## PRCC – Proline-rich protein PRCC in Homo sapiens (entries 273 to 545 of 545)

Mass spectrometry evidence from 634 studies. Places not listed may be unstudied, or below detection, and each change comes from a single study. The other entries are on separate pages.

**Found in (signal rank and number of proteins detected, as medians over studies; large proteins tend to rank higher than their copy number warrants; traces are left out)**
Caco-2 cells (Homo sapiens with Severe acute respiratory syndrome coronavirus 2); no. 3100 of 4900 (3 studies, 2800 to 4000)
OVSAHO cells; no. 3100 of 5000 (1 study)
SNU-C5 cells (Homo sapiens with Escherichia coli); no. 4200 of 9100 (1 study)
LS180 cells; no. 4600 of 11000 (1 study)
BE(2)-C cells; no. 3200 of 5400 (2 studies, 2300 to 4200)
VL-17A cells; no. 3400 of 6100 (1 study)
NALM-6 cells; no. 4000 of 8100 (1 study)
pluripotent stem cell-derived neurons; no. 2800 of 4100 (1 study)
Ewing sarcoma xenograft tumors (Homo sapiens with Mus musculus); no. 3300 of 5600 (1 study)
THP-1 cells (Homo sapiens with Semliki Forest virus); no. 3100 of 4900 (1 study)
MRC-5 cells; no. 3400 of 5900 (1 study)
lung adenocarcinoma cells; no. 3700 of 7100 (2 studies, 1900 to 5600)
SET-2 cells; no. 3400 of 5900 (1 study)
Caco-2 cells; no. 3400 of 6000 (4 studies, 1400 to 4400)
IGROV1 cells; no. 3200 of 5200 (1 study)
WM239A cells; no. 3800 of 7200 (1 study)
HepG2 cells; no. 4000 of 7700 (13 studies, middle half 3200 to 4500)
MV4-11 cells; no. 3700 of 6700 (5 studies, 1900 to 4300)
CD4+CCR6+ T cells; no. 3200 of 5000 (1 study)
HMC3 cells; no. 4100 of 8100 (2 studies, 2600 to 5500)
HT-1080 cells; no. 4100 of 8200 (3 studies, 2800 to 5500)
dermal fibroblasts; no. 3600 of 6400 (3 studies, 3300 to 3900)
pericytes (Homo sapiens with Severe acute respiratory syndrome coronavirus 2); no. 3700 of 6500 (1 study)
induced neurons; no. 4000 of 7800 (2 studies, 2800 to 5200)
Huh7 cells (Homo sapiens with SARS coronavirus); no. 3700 of 6500 (1 study)
ovarian tumor; no. 3900 of 7300 (3 studies, 3400 to 5000)
SaOS-2 cells; no. 3400 of 5400 (2 studies, 2500 to 4200)
aortic endothelial cells; no. 3600 of 6100 (2 studies, 2400 to 4800)
aortic smooth muscle cells; no. 3300 of 5300 (1 study)
iPSC-derived retinal pigment epithelium; no. 4000 of 7600 (1 study)
cervical squamous cell carcinoma cells; no. 3700 of 6300 (1 study)
medulloblastoma; no. 4100 of 7700 (2 studies, 3600 to 4500)
1BR3-hTERT cells; no. 4000 of 7400 (1 study)
EGI-1 cells; no. 3500 of 5800 (1 study)
SD-1 cells; no. 3500 of 5700 (1 study)
HUVEC-CS cells; no. 3600 of 5900 (1 study)
liver; no. 3900 of 7000 (2 studies, 3700 to 4100)
iPSC-derived myoblasts; no. 3500 of 5700 (1 study)
THP-1 macrophages (Homo sapiens with Vaccinia virus); no. 4000 of 7200 (1 study)
A549 cells (Homo sapiens with Human adenovirus C serotype 5); no. 3500 of 5600 (1 study)
midbrain organoids; no. 3700 of 6300 (1 study)
dermal lymphatic endothelial cells; no. 3200 of 4600 (1 study)
HUVEC; no. 4400 of 8500 (3 studies, 3900 to 5900)
skin fibroblasts; no. 4100 of 7300 (2 studies, 3700 to 4400)
RKO cells; no. 4000 of 7300 (3 studies, 3300 to 4500)
pericytes (Homo sapiens with Human immunodeficiency virus 1 with Severe acute respiratory syndrome coronavirus 2); no. 3800 of 6500 (1 study)
BJ-5ta cells; no. 3800 of 6400 (1 study)
MEG-01 cells; no. 4100 of 7400 (1 study)
U251 cells; no. 3900 of 6600 (2 studies, 3700 to 4100)
HT-29 cells; no. 4400 of 8300 (4 studies, 2600 to 6100)
iPSC-derived neuronal cells; no. 4200 of 7600 (1 study)
iPSC-derived cardiac cells; no. 4000 of 6800 (1 study)
bronchial epithelial cells; no. 3600 of 5500 (1 study)
KURAMOCHI cells; no. 3400 of 5100 (1 study)
iPSC-derived neurons; no. 4000 of 6900 (5 studies, 2000 to 5400)
ES-2 cells; no. 3400 of 4800 (1 study)
iPSC-derived neural cells; no. 4400 of 8300 (1 study)
HFFF2 cells; no. 4000 of 6700 (1 study)
ML-2 cells; no. 3700 of 5800 (1 study)
colorectal cancer organoids; no. 3900 of 6300 (2 studies)
cortical organoids; no. 3800 of 6100 (1 study)
bronchial epithelial cells (Homo sapiens with Severe acute respiratory syndrome coronavirus 2); no. 3600 of 5400 (1 study)
PNT1A cells; no. 3600 of 5300 (1 study)
umbilical vein endothelial cells; no. 4000 of 6500 (1 study)
EA.hy926 cells; no. 4400 of 7900 (2 studies)
MOLM-13 cells; no. 4300 of 7600 (2 studies, 3800 to 4800)
pancreas; no. 3900 of 6200 (1 study)
A549 cells (Homo sapiens with Simian adenovirus Y25 with Severe acute respiratory syndrome coronavirus 2); no. 4000 of 6400 (1 study)
SKOV3-IP1 cells; no. 3900 of 6300 (1 study)
medulloblastoma tumor; no. 4500 of 8300 (1 study)
endothelial colony forming cells; no. 4500 of 8300 (1 study)
skin organoid epidermis; no. 4200 of 7100 (1 study)
melanoma cells; no. 4300 of 7400 (1 study)
mesangial cells; no. 4100 of 6800 (1 study)
LNCaP cells; no. 4000 of 6300 (4 studies, 880 to 5700)
AC16 cells; no. 4000 of 6500 (2 studies, 4000 to 4100)
T cells; no. 3700 of 5400 (1 study)
pelvis; no. 3700 of 5400 (1 study)
DKFZ-BT40 cells; no. 3800 of 5600 (1 study)
KBM-7 cells; no. 4400 of 7500 (1 study)
bronchial epithelial cells (Homo sapiens with Severe acute respiratory syndrome-related coronavirus); no. 3800 of 5400 (1 study)
metastatic pancreatic ductal adenocarcinoma tumor; no. 4300 of 7000 (1 study)
Calu-3 cells; no. 4400 of 7400 (2 studies, 4300 to 4500)
DKFZ-BT66 cells; no. 3900 of 5700 (1 study)
pericytes; no. 4100 of 6500 (1 study)
Calu-3 cells (Homo sapiens with Severe acute respiratory syndrome coronavirus 2); no. 4400 of 7400 (3 studies, 2600 to 4500)
vertebra; no. 3900 of 5700 (1 study)
kidney endothelial cells; no. 4800 of 8500 (1 study)
lung tumor; no. 4300 of 6800 (2 studies, 4000 to 4500)
brain endothelial cells; no. 4800 of 8500 (1 study)
HFFF2 cells (Homo sapiens with Human betaherpesvirus 5); no. 4300 of 6800 (1 study)
microglia; no. 4400 of 7200 (1 study)
Ewing sarcoma cells; no. 4500 of 7300 (1 study)
foreskin fibroblasts; no. 4400 of 7200 (1 study)
jejunal enteroids; no. 4300 of 6700 (1 study)
OVCAR-3 cells; no. 4900 of 8700 (2 studies, 4700 to 5000)
kidney cortex; no. 4200 of 6200 (1 study)
PEO1 cells; no. 4200 of 6300 (1 study)
adrenal gland; no. 4200 of 6300 (1 study)
luminal progenitor cells; no. 4100 of 5800 (1 study)
colon organoids; no. 4700 of 7500 (1 study)
dermal microvascular endothelial cells; no. 4400 of 6700 (2 studies, 4200 to 4700)
OVCAR-8 cells; no. 4400 of 6600 (1 study)
cardiac endothelial cells; no. 5000 of 8400 (1 study)
SNU-423 cells; no. 4500 of 6600 (1 study)
lung endothelial cells; no. 5100 of 8500 (1 study)
SW1463 cells; no. 5200 of 8600 (1 study)
iPSC-derived dopaminergic neurons; no. 5300 of 8800 (1 study)
liver endothelial cells; no. 5200 of 8400 (1 study)
blood outgrowth endothelial cells; no. 5300 of 8300 (1 study)
LS1034 cells; no. 5200 of 7900 (1 study)
kidney tubular epithelial cells; no. 5700 of 9200 (1 study)
colorectal tumor; no. 6500 of 10000 (1 study)

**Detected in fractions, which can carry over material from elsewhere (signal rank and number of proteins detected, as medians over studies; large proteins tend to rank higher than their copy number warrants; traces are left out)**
substantia nigra, neuromelanin granules; no. 49 of 1800 (1 study)
HEK293T cells, gel filtration complex fractions; no. 220 of 1500 (1 study)
HEK293F cells, nucleus; no. 870 of 5100 (1 study)
BEAS-2B cells, nucleus; no. 830 of 3600 (1 study)
HEK293 cells, nucleoplasm; no. 1000 of 4000 (1 study)
fibroblasts, nucleus (Homo sapiens with Murine respirovirus); no. 1400 of 6600 (1 study)
Huh7 cells, nucleus; no. 1100 of 4200 (1 study)
fibroblasts, nucleus; no. 1500 of 6600 (1 study)

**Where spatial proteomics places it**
nucleus; U2OS cells, NCI-H1568 cells, NCI-H1975 cells, NCI-H2009 cells, NCI-H727 cells, Flp-In 293 cells, HEK293 cells, SGBS preadipocytes, iNeurons, CFBE41o- cells

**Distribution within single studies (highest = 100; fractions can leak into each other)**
haematopoietic and lymphoid cancer cell lines 100, autonomic ganglia cancer cell lines 88, prostate cancer cell lines 68, esophagus cancer cell lines 62, down to thyroid cancer cells 15
embryoid bodies 100, induced pluripotent stem cells 98, foreskin fibroblasts 54
UT-7 cells 100, PLB-985 cells 97, OCI-AML5 cells 93, THP-1 cells 89, down to HL-60 cells 34
A375 cells 100, G-361 cells 64, RPMI-7951 cells 56, SK-MEL-1 cells 47, down to SH-4 cells 35
SK-N-AS cells 100, HEK293T cells 93, CAL-33 cells 70, Jurkat cells 39
HEK293T cells 100, U2OS cells 57, HCT116 cells 53, RPE1 cells 41
Hep3B cells 100, HuH-1 cells 93, Huh7 cells 66, HuH-6 cells 64, down to SNU-387 cells 36
BLM cells 100, NCI-H1975 cells 76, K562 cells 70, Jurkat cells 62, down to LPS141 cells 41
Panc 10.05 cells 100, SW1990 cells 45, HPAC cells 44, MIA PaCa-2 cells 36, down to PANC-1 cells 22
Hep3B cells 100, HuH-1 cells 94, Huh7 cells 66, Huh-6 cells 64, down to SNU-387 cells 36
NCI-H23 cells culture medium 100, NCI-H1975 cells culture medium 39, NCI-H1437 cells culture medium 35
fractions of neural stem cells: nucleus 100, whole 34, cytosol 23

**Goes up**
human A549 cells; NS1 G184R vs NS1 G184 virus (dsRNA-binding mutant, F103/M106 background): 1.5-fold (n=6)
human acute myeloid leukaemia cells; TGS1 knockdown vs control shRNA: 1.8-fold (n=3)
human C3A hepatocellular carcinoma cells; 3D culture vs 2D culture: 1.6-fold (n=3)
cultured human cells; FBL knockdown vs scrambled control, 96 h: 1.3-fold (n=3)
laser-microdissected epithelial cells from human fallopian tube lesions and high-grade serous carcinoma; invasive carcinoma vs FOXJ1-negative epithelium: 1.6-fold (n=6)
hepatic progenitor cells (day 9 of differentiation) derived from human embryonic stem cells; HNF4A DNA-binding domain deletion vs wild type, at day 9: quantified only in Day 9 DBD mutant (n=4)
human HMC3 microglial cells; narciclasine (24 h) vs DMSO: 1.6-fold (n=3)
human HMC3 microglial cells; Torin2 (24 h) vs DMSO: 1.6-fold (n=3)
human HT-1080 cells; PSTK knockout vs wild type, both treated with BSO: 1.8-fold (n=5)
human induced pluripotent stem cells 201B7 vs human dermal fibroblasts HDF1388 in culture; iPSC 201B7 vs parental dermal fibroblasts: 2.3-fold (n=3)
human induced pluripotent stem cells differentiated into keratinocytes in culture; passage 0 vs day 17 of differentiation: 1.9-fold (n=5)
human K029A melanoma cells; chronic BRAF-inhibitor resistant vs parental, both DMSO-treated: 1.4-fold (n=3)
liver tissue from patients with hepatocellular carcinoma; hepatocellular carcinoma tumor vs adjacent non-tumor tissue: 2.9-fold (n=124)

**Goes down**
human A549-ACE2 cells; SARS-CoV-2 infection (24 h) vs mock: 1.7-fold (n=4)
primary B cells isolated from human peripheral blood and cultured; EBV infection (4 days) vs uninfected: 1.5-fold (n=3)
primary B cells isolated from human peripheral blood and cultured; EBV infection (7 days) vs uninfected: 1.7-fold (n=3)
primary B cells isolated from human peripheral blood and cultured; EBV infection (14 days) vs uninfected: 1.6-fold (n=3)
primary B cells isolated from human peripheral blood and cultured; EBV infection (28 days) vs uninfected: 1.7-fold (n=3)
10-week cortical organoids differentiated from human induced pluripotent stem cells vs human induced pluripotent stem cells (UCLiOO017-A-1 line); cortical organoids (IDMA medium) vs undifferentiated iPSCs: 2-fold (n=3)
10-week cortical organoids differentiated from human induced pluripotent stem cells vs human induced pluripotent stem cells (UCLiOO017-A-1 line); cortical organoids (BrainPhys medium) vs undifferentiated iPSCs: 7-fold (n=3)
human EW-7 Ewing sarcoma cells with doxycycline-inducible EWSR1-FLI1 shRNA; doxycycline-induced EWSR1-FLI1 knockdown vs untreated: 1.7-fold (n=3)
human gingival fibroblasts cultured in vitro; HSV-1 infection 48 h vs 0 h: 1.6-fold (n=3)
patient-derived GNS166 glioma stem cells cultured as adherent neural stem cell cultures; 5 µM FRB44 vs untreated: 1.8-fold (n=4)
patient-derived GNS166 glioma stem cells cultured as adherent neural stem cell cultures; 5 µM FRB56 vs untreated: 1.8-fold (n=4)
human HEK293T cells; MG132 vs DMSO in cysteine-free medium: 1.6-fold (n=4)
human HL-60 acute myeloid leukemia cells; venetoclax-azacitidine resistant subline vs parental: 1.6-fold (n=4)
induced hepatocytes differentiated from human iPSCs in culture vs human induced pluripotent stem cells; induced hepatocytes vs iPSCs, both control: 2.2-fold (n=5)
human iPSC-derived NGN2-induced glial-free excitatory neurons (igNeurons) differentiated from iPSCs; 9 days of differentiation vs undifferentiated iPSCs: 1.7-fold (n=3)
human iPSC-derived NGN2-induced glial-free excitatory neurons (igNeurons) differentiated from iPSCs; day 40 neurons vs undifferentiated iPSCs: 3-fold (n=3)
human iPSC-derived cells carrying doxycycline-inducible NGN2, cultured feeder-free; day 7 of neuronal induction vs undifferentiated iPSCs: 1.7-fold (n=3)
human iPSC-derived cells carrying doxycycline-inducible NGN2, cultured feeder-free; day 14 of neuronal induction vs undifferentiated iPSCs: 1.6-fold (n=3)
human induced pluripotent stem cells differentiated into keratinocytes in culture; day 17 of differentiation vs day 0: 1.9-fold (n=5)
human KOLF2.1J iPSCs differentiated into neurons in culture; day 7 of neuronal differentiation vs undifferentiated iPSCs: 2-fold (n=5)
human KOLF2.1J iPSCs differentiated into neurons in culture; day 21 of neuronal differentiation vs undifferentiated iPSCs: 1.7-fold (n=5)
human KOLF2.1J iPSCs differentiated into neurons in culture; day 28 of neuronal differentiation vs undifferentiated iPSCs: 1.8-fold (n=5)
human NGN3-inducible iPSC-derived neurons (NGN3m line) differentiated in culture; day 5 vs day 0 of doxycycline-induced NGN3 differentiation: 1.6-fold (n=3)
human iPSC-derived (KOLF2.1J) neurons differentiated for 21 days; HSV-1 (MOI 0.1, 5 days) vs mock infection: 1.7-fold (n=3)
human Ff-I01 iPSCs differentiated into hepatocyte-like cells in 2D culture; day 11 of differentiation vs day 0 iPSCs: 1.4-fold (n=3)
human Ff-I01 iPSCs differentiated into hepatocyte-like cells in 2D culture; day 13 of differentiation vs day 0 iPSCs: 1.6-fold (n=3)
human Ff-I01 iPSCs differentiated into hepatocyte-like cells in 2D culture; day 17 of differentiation vs day 0 iPSCs: 1.8-fold (n=2)
human Ff-I01 iPSCs differentiated into hepatocyte-like cells in 2D culture; day 21 of differentiation vs day 0 iPSCs: 2.2-fold (n=3)
human LX2 hepatic stellate cells; A-83-01 vs no inhibitor, both with TGFb: 3.4-fold (n=3)
human MDA-MB-231 breast cancer cells; palbociclib (7 days) vs DMSO, in serum-containing medium: 2.1-fold (n=2)
human MDA-MB-231 breast cancer cells; palbociclib (7 days) vs DMSO, serum-free medium for the last 24 h: 1.7-fold (n=3)
human OMM2.5 uveal melanoma cells expressing Cas9 with a doxycycline-inducible CDS2 sgRNA; doxycycline-induced CDS2 knockout vs DMSO vehicle: 1.4-fold (n=3)
human OVCAR3 ovarian cancer cells; wheldone (1 µM, 24 h) vs DMSO: 1.8-fold (n=3)
human ReNcell neural stem cells differentiated into neurons; day 18 vs day 0 of neuronal induction, 2D culture: 1.8-fold (n=2)
human RPE1 cells arrested in G1 with palbociclib; palbociclib 6 days vs 2 days: 1.4-fold (n=3)
human RPE1 cells arrested in G1 with palbociclib; palbociclib alone (enlarged) vs palbociclib plus Torin1 for 6 days: 1.6-fold (n=3)
human RPE1 cells arrested in G1 with palbociclib; enlarged cells vs contact-inhibited cells, both in palbociclib for 6 days: 1.6-fold (n=3)
human SH-SY5Y neuroblastoma cells; retinoic acid in 10% FBS for 6 days vs undifferentiated: 1.6-fold (n=3)
human SH-SY5Y neuroblastoma cells; retinoic acid then retinoic acid plus TPA in 10% FBS for 6 days vs undifferentiated: 1.8-fold (n=3)
undifferentiated human THP-1 monocytic cells; 20 nm ammonium gold nanoparticles (15 µg/mL, 24 h) vs untreated: 1.5-fold (n=3)
human THP-1 cells; Semliki Forest virus infection vs mock: 2-fold (n=4)
PMA-differentiated human THP-1 macrophages; MVA infection (12 h) vs mock-infected (12 h): 1.4-fold (n=2)
PMA-differentiated human THP-1 macrophages; MVA infection with cytosine arabinoside (12 h) vs mock-infected (12 h): 1.3-fold (n=2)
chromatin fraction of human U2OS cells; H2O2 (20 min) vs untreated: 1.7-fold (n=4)
chromatin fraction of human U2OS cells; H2O2 (60 min) vs untreated: 1.6-fold (n=4)
human WI-38 fibroblast cells; aging vs control: 1.9-fold

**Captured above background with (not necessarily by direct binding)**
streptavidin pull-downs of biotinylated proteins from human AD-293 cells transiently expressing BirA* fusions, grown with biotin; BirA*-TLK2 pull-down vs BirA* alone: 2.4-fold (n=9)
streptavidin pull-downs of biotinylated proteins from fixed human cultured cells; XIST RNA FISH+ labeling vs control: quantified only in XIST FISH+ (n=3)
BioID streptavidin pull-downs of BirA*-ARGLU1 from human Flp-In T-REx 293 cells vs streptavidin pull-downs of BirA* control from human Flp-In T-REx 293 cells; BirA*-ARGLU1 pull-down vs BirA* alone, both vehicle-treated: quantified only in ARGLU1 vehicle (n=2)
BioID proximity-labeling pull-downs from human Flp-In T-REx 293 cells; BirA-ADAR1 p110 vs BirA-GFP, untreated: quantified only in p110 untreated (n=3)
BioID proximity-labeling pull-downs from human Flp-In T-REx 293 cells; BirA-ADAR1 p110 vs BirA-GFP, both interferon alpha 2a treated: quantified only in p110 IFN (n=3)
BioID proximity-labeling pull-downs from human Flp-In T-REx 293 cells; BirA-ADAR1 p110 vs BirA-GFP, both poly(I:C) treated: quantified only in p110 poly(I:C) (n=3)
BioID proximity-labeling pull-downs from human Flp-In T-REx 293 cells; BirA-ADAR1 p110 EAA mutant vs BirA-GFP, untreated: quantified only in p110 EAA untreated (n=3); this study has 2 more such comparisons
streptavidin pull-downs of biotinylated proteins from human HAP1 cells; TurboID-PARP7 pull-down vs parental cells without TurboID: quantified only in TurboID-PARP7 (n=3)
APEX proximity-labelling streptavidin pull-downs from human HEK293 cells expressing mu-opioid receptor; EYA4-APEX vs cytosolic APEX: 11-fold (n=3)
streptavidin pull-downs of biotinylated proteins from human HEK293 Flp-In T-REx cells expressing FLAG-TurboID constructs; full-length RNPS1-TurboID vs NLS-TurboID control: 3.3-fold (n=4)
streptavidin pull-downs of biotinylated proteins from human HEK293 Flp-In T-REx cells expressing Myc-UltraID constructs; full-length RNPS1-UltraID vs NLS-UltraID control: quantified only in RNPS1 full-length (n=4)
anti-FLAG pull-downs from human HEK293 cells stably expressing FLAG-HA-EPOP vs anti-FLAG pull-downs from human HEK293 cells stably expressing FLAG-HA-GFP; EPOP C-terminal mutant pull-down vs GFP alone: quantified only in EPOP Cterm mutant (n=4)
streptavidin pull-downs of biotinylated proteins from human HEK293 Flp-In T-REx cells; BioID2-RPA3 pull-down vs parental cells without bait, untreated: quantified only in RPA3 untreated (n=3)
streptavidin pull-downs from human HEK293 cells; EHMT2-BirA*Flag pull-down vs BirA*Flag alone: 9.3-fold (n=3)
streptavidin pull-downs from human HEK293 cells; BirA*Flag-tLT330 pull-down vs BirA*Flag alone: 6.1-fold (n=3)
streptavidin pull-downs from human HEK293 cells; tLT330-BirA*Flag pull-down vs BirA*Flag alone: 6.6-fold (n=3)
pull-downs from the nuclear fraction of DSP-crosslinked human HEK293-F cells; anti-CCT3 IP vs mock IgG IP, nuclear fraction: quantified only in nucleus CCT3 (n=4)
immunoprecipitates from Dicer-knockout HEK293T cells stably expressing FLAG-HA-tagged human DICER; anti-HA DICER IP vs anti-MYC control IP, both mock-infected: quantified only in DICER IP mock (n=3, technical repeats)
streptavidin pull-downs of biotinylated proteins from human HEK293T cells; N-terminal BirA-PAX3-FOXO1 proximity labelling vs BirA alone: 2.3-fold (n=4)
streptavidin pull-downs from human HEK293T (Flp-In T-REx 293) cells with tetracycline-induced expression of the biotin ligase BirA*, grown with biotin; PSMA4-BirA* pull-down vs BirA* alone: 2.4-fold (n=4)
streptavidin pull-downs of biotinylated proteins from human HEK293T cells expressing BioID-Myc constructs; BioID-Myc-EYA4 pull-down vs BioID-Myc alone: 2.9-fold (n=4)
streptavidin pull-downs of biotinylated proteins from live human HEK293T cells expressing APEX2 constructs; APEX2-lamin A fusion vs free APEX2: 3.6-fold (n=4)
probe-labelled protein enrichments from human HEK293T cells; N3pSof probe (100 µM) vs DMSO: quantified only in N3pSof 100 µM (n=4)
probe-labelled protein enrichments from human HEK293T cells; N3pSof probe (200 µM) vs DMSO: quantified only in N3pSof 200 µM (n=4)
anti-Flag BAR pull-downs from human MCF7-Tet-Off cells with inducible ERα-Flag; ERα-Flag BAR without doxycycline vs with doxycycline (ERα-Flag silenced): 14-fold (n=3)
BAR pull-downs from human MCF7 cells; ERα BAR vs no-primary-antibody control: 6.3-fold (n=3)
streptavidin pull-downs of biotinylated proteins from human MRC-5/hTERT lung fibroblasts expressing TurboID fusions; IRF9-TurboID vs TurboID-GFP, both with IFN-α2 for 120 min: 8-fold (n=3)
streptavidin pull-downs from human U2OS cell lines stably expressing TurboID constructs; TurboID-PML wild type vs TurboID alone: 3.2-fold (n=3)
streptavidin pull-downs from human U2OS cell lines stably expressing TurboID constructs; TurboID-PML 3MAS mutant vs TurboID alone: 3.7-fold (n=3)
streptavidin pull-downs from human U2OS cells expressing myc-BirA* constructs; myc-BirA*-TLE1 proximity labelling vs myc-BirA* alone: 2.2-fold (n=2)
streptavidin pull-downs from human U2OS cells expressing myc-BirA* constructs; myc-BirA*-TLE3 proximity labelling vs myc-BirA* alone: 6.3-fold (n=2)
streptavidin pull-downs from human U2OS Flp-In T-REx cells expressing TurboID fusions, induced with tetracycline for 24 h; TurboID-TAp53β pull-down vs TurboID alone: 4.3-fold (n=3)
streptavidin pull-downs from human U2OS Flp-In T-REx cells expressing TurboID fusions, induced with tetracycline for 24 h; TurboID-Δ133p53α pull-down vs TurboID alone: 2.8-fold (n=3)
streptavidin pull-downs from human U2OS Flp-In T-REx cells expressing TurboID fusions, induced with tetracycline for 24 h; TurboID-Δ40p53α pull-down vs TurboID alone: 4.2-fold (n=3)

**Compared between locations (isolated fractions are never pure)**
Homo sapiens CD4+ T cells; nucleus vs cytosol, resting cells: 2-fold higher (n=3)
Homo sapiens cultured cells; nucleus vs cytoplasm in mock-infected cells: 4.7-fold higher (n=4)
Homo sapiens; fibroblasts vs iPSCs: 1.8-fold lower (n=3)
Homo sapiens HEK293F cells; nuclear fraction vs cytoplasmic fraction: 5.2-fold higher (n=4)
human HEK293T cells expressing cleavable epitope-tagged REEP5; microsomes vs cell lysate: 2.5-fold lower (n=3)
Homo sapiens iPSC-derived cortical neurons; neurites vs somata, wild-type ZNF804A: 3-fold lower (n=5)
human neural stem cells; nucleus vs whole cell input: 2.6-fold higher (n=4)
human neural stem cells; nucleus vs cytosol: 3.6-fold higher (n=4)
Homo sapiens; PC3 vs 22RV1 cells, both vehicle controls in full medium: 2.1-fold lower (n=2)

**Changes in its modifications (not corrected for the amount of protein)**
S114 phosphorylation (Q92733): human cardiac myocytes (HCM) in culture; 10% serum (10 min) vs untreated: 1.9-fold higher (n=4)
S114 phosphorylation (Q92733): human DLD-1 cells; 10% serum (10 min) vs untreated: 2.6-fold higher (n=4)
S114 phosphorylation (Q92733): human HaCaT cells; 10% serum (10 min) vs untreated: 1.9-fold higher (n=4)
S114 phosphorylation (Q92733): human ML-1 cells; 10% serum (10 min) vs untreated: 2-fold higher (n=4)
S157 phosphorylation (Q92733): human MIA PaCa-2 pancreatic cancer cells; MRTX1257 (24 h) vs DMSO: 1.7-fold higher (n=4)
S157 phosphorylation (Q92733): human OVCAR5 ovarian cancer cells; cisplatin for 24 h vs untreated, V5 control cells: 2.9-fold higher (n=4)
S157 phosphorylation (Q92733): human OVCAR5 ovarian cancer cells; cisplatin for 24 h vs untreated, V5-CT45 cells: 2.8-fold higher (n=4)
S157 phosphorylation (Q92733): human retinal pigment epithelial cells; okadaic acid vs untreated: 1.4-fold lower (n=3)
S157 phosphorylation (Q92733): differentiated human SGBS adipocytes at day 12 vs human SGBS preadipocytes; differentiated adipocytes (solvent) vs preadipocytes: 1.8-fold lower (n=4)
S159 phosphorylation (Q92733): human OVCAR5 ovarian cancer cells; cisplatin for 24 h vs untreated, V5 control cells: 3.2-fold higher (n=4)
S159 phosphorylation (Q92733): human OVCAR5 ovarian cancer cells; cisplatin for 24 h vs untreated, V5-CT45 cells: 2.7-fold higher (n=4)
S159 phosphorylation (Q92733): human retinal pigment epithelial cells; okadaic acid vs untreated: 1.4-fold lower (n=3)
S159 phosphorylation (Q92733): differentiated human SGBS adipocytes at day 12 vs human SGBS preadipocytes; differentiated adipocytes (solvent) vs preadipocytes: 1.7-fold lower (n=4)
S159 phosphorylation (Q92733): human SW837 colorectal cancer cells; MRTX1257 (72 h) vs DMSO: 3.4-fold higher (n=4)
S209 phosphorylation (Q92733): human BL-2 Burkitt lymphoma cells; 30 min anti-IgM stimulation vs unstimulated, both with DMSO solvent: 4-fold higher (n=2)
S212 phosphorylation (Q92733): human BL-2 Burkitt lymphoma cells; 30 min anti-IgM stimulation vs unstimulated, both with DMSO solvent: 1.6-fold lower (n=2)
S212 phosphorylation (Q92733): human NCI-H358 lung cancer cells; MRTX1257 (24 h) vs DMSO: 1.4-fold lower (n=4)
S212 phosphorylation (Q92733): human MIA PaCa-2 pancreatic cancer cells; MRTX1257 (24 h) vs DMSO: 2.1-fold lower (n=4)
S212 phosphorylation (Q92733): human PANC-1 pancreatic carcinoma cells; vvDD-IL2 vaccinia virus infection vs mock: 2.2-fold lower (n=4)
S212 phosphorylation (Q92733): human pancreatic ductal adenocarcinoma cells; copanlisib plus subasumstat (24 h) vs vehicle control (24 h): 1.6-fold lower (n=3)
S212 phosphorylation (Q92733): human pluripotent stem cells differentiating into cerebral organoids; 4 days vs 0 min of differentiation: 1.4-fold lower (n=4)
S212 phosphorylation (Q92733): human pluripotent stem cells differentiating into cerebral organoids; 8 days vs 0 min of differentiation: 1.6-fold lower (n=4)
S241 phosphorylation (Q92733): human BL-2 Burkitt lymphoma cells; 30 min anti-IgM stimulation vs unstimulated, both with DMSO solvent: 1.8-fold higher (n=2)
S241 phosphorylation (Q92733): human BT-474 cells; 10% serum (10 min) vs untreated: 2.2-fold higher (n=4)
S241 phosphorylation (Q92733): human cardiac myocytes (HCM) in culture; 10% serum (10 min) vs untreated: 35-fold higher (n=4)
S241 phosphorylation (Q92733): human DLD-1 cells; 10% serum (10 min) vs untreated: 1.9-fold higher (n=4)
S241 phosphorylation (Q92733): human HaCaT cells; 10% serum (10 min) vs untreated: 2.1-fold higher (n=4)
S241 phosphorylation (Q92733): human MIA PaCa-2 pancreatic cancer cells; MRTX1257 (24 h) vs DMSO: 1.4-fold lower (n=4)
S241 phosphorylation (Q92733): human OVCAR5 ovarian cancer cells; cisplatin for 24 h vs untreated, V5-CT45 cells: 6-fold higher (n=4)
S241 phosphorylation (Q92733): human PANC-1 pancreatic carcinoma cells; vvDD-IL2 vaccinia virus infection vs mock: 1.5-fold lower (n=4)
S267 phosphorylation (Q92733): human 59M ovarian cancer cells; CT45 siRNA vs control siRNA, untreated: 1.5-fold lower (n=4)
S267 phosphorylation (Q92733): human Jurkat T cells; activation for 6 h vs unstimulated: 1.5-fold lower (n=3)
S267 phosphorylation (Q92733): human Jurkat T cells; activation for 18 h vs unstimulated: 2-fold lower (n=3)
S267 phosphorylation (Q92733): human retinal pigment epithelial cells; USP7 inhibitor (2 h) vs untreated: 1.7-fold lower (n=3)
S267 phosphorylation (Q92733): human retinal pigment epithelial cells; USP7 inhibitor (4 h) vs untreated: 2.6-fold lower (n=2)
S267 phosphorylation (Q92733): human retinal pigment epithelial cells; okadaic acid vs untreated: 2.6-fold lower (n=3)
T215 phosphorylation (Q92733): human PANC-1 pancreatic carcinoma cells; vvDD-IL2 vaccinia virus infection vs mock: 2.5-fold lower (n=4)